# Sphingolipids in serum of uninfected adult male C57BL/6 mice

Serum was collected by retro-orbital bleeding after a 4-hour fast from uninfected adult male C57BL/6 mice that served as controls in a Toxoplasma gondii chronic-infection model of cachexia. Sphingoid bases, their 1-phosphates, ceramides, dihydroceramides, hexosylceramides and sphingomyelins were measured by targeted LC-MS/MS against internal standards.

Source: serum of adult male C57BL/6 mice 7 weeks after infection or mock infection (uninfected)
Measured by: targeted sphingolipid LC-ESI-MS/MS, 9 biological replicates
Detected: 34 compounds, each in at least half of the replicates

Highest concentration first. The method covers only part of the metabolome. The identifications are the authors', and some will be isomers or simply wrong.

1. SM 18:1;O2/16:0
2. SM 18:1;O2/24:1
3. SM 18:1;O2/22:0
4. SM 18:1;O2/24:0
5. SM 18:1;O2/22:1
6. Cer 18:1;O2/24:1
7. Cer 18:1;O2/24:0
8. S1P
9. SM 18:1;O2/18:0
10. SM 18:1;O2/20:0
11. Cer 18:1;O2/22:0
12. SPBP 18:0;O2
13. SM 18:1;O2/20:1
14. Cer 18:1;O2/16:0
15. HexCer 18:1;O2/22:0
16. HexCer 18:1;O2/24:1
17. Cer 18:0;O2/24:1
18. HexCer 18:1;O2/24:0
19. Cer 18:0;O2/24:0
20. Cer 18:0;O2/22:0
21. Cer 18:1;O2/22:1
22. Cer 18:1;O2/20:0
23. HexCer 18:1;O2/16:0
24. SPB 18:0;O2
25. Sphingosine
26. HexCer 18:1;O2/20:0
27. Cer 18:0;O2/16:0
28. HexCer 18:1;O2/22:1
29. Cer 18:1;O2/18:0
30. Cer 18:0;O2/20:0
31. HexCer 18:1;O2/18:0
32. Cer 18:0;O2/18:0
33. LSM 18:1;O2
34. HexSPB 18:1;O2

Sphingomyelins carrying palmitate (16:0) or very-long-chain acyls (22:0 to 24:1) dominate, as expected for lipoprotein-borne sphingolipids in blood. Among ceramides, the very-long-chain 24:1 and 24:0 species are the most plentiful. Sphingosine-1-phosphate is relatively high; much of it in serum comes from platelets and red cells during clotting.